Title: Anillin-like protein 2 (ani-2) in Caenorhabditis elegans [Q09994]

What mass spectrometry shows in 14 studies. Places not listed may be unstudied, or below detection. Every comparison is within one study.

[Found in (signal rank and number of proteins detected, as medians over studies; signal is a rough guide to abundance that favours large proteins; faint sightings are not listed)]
young adult — no. 940 of 5400 (1 study)
gonad — no. 740 of 2500 (1 study)
whole animal — no. 1500 of 5000 (3 studies, 700 to 2200)
whole body — no. 2500 of 5200 (5 studies, 1900 to 3700)
whole organism — no. 2400 of 4500 (3 studies, 1900 to 2400)
L4 larva — no. 4100 of 6000 (1 study)

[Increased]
1-day-old adult Caenorhabditis elegans sek-1 mutant worms | cisplatin (300 ug/ml, 6 h) vs untreated, in sek-1 mutants | 1.4x (n=4)

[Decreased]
insoluble protein aggregates from Caenorhabditis elegans | day 6 vs day 0, wild type | 12x (n=3)

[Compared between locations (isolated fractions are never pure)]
Caenorhabditis elegans | gonad vs intestine, single-worm tissue | quantified only in gonad, 1 worm (n=6)
Caenorhabditis elegans | gonad vs intestine, tissue pooled from five worms | quantified only in gonad, 5 worms (n=4)